**Rattus norvegicus Fucose-1-phosphate guanylyltransferase (Fpgt)**

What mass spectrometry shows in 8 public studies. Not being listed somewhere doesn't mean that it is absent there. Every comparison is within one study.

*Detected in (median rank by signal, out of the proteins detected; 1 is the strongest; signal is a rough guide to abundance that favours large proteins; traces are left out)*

prostate; no. 2600 of 3900 (1 study)
neurointermediate lobe of pituitary; no. 3700 of 7400 (2 studies, 3100 to 4400)
spinal cord; no. 3800 of 7100 (1 study)
submandibular gland; no. 3100 of 4700 (1 study)
hippocampus; no. 5300 of 8500 (2 studies, 4900 to 5700)
INS-1E cells; no. 6000 of 10000 (1 study)

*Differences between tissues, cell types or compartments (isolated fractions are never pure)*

cytoplasm vs total lysate, in Rattus norvegicus INS-1E cells: 1.9x higher (n=3)